**TrypOx RNAi knockdown in peroxide-treated Trypanosoma brucei procyclic cells**

Procyclic Trypanosoma brucei 29-13 cells with a tetracycline-inducible hairpin against TrypOx, a kinetoplastid homologue of the bacterial redox-activated chaperone Hsp33, were induced for 3 days and then exposed to 50 µM hydrogen peroxide for 3 hours. They are compared with non-induced cells of the same line given the same peroxide dose. TrypOx depletion makes these parasites grow poorly under such mild oxidative stress.

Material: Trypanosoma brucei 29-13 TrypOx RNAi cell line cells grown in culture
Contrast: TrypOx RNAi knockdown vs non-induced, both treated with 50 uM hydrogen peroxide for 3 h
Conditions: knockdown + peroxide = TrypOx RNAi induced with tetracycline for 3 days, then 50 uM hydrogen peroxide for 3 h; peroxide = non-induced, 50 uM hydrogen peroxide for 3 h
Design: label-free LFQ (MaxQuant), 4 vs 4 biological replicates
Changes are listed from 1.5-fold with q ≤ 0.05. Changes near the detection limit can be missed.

Of 2135 proteins compared, none was higher and 1 lower in “knockdown + peroxide” than in “peroxide”.

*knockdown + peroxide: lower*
{"gene_name": "30J2.70", "protein_name": "Pre-mRNA-processing factor 19", "factor": "2.8-fold", "replicates_agreeing": "4/4", "q": 0.04}

Pre-mRNA-processing factor 19, a core spliceosome component with no known link to TrypOx, decreases. Its decrease is uneven among knockdown cells that received no peroxide, so it should be treated as a tentative finding.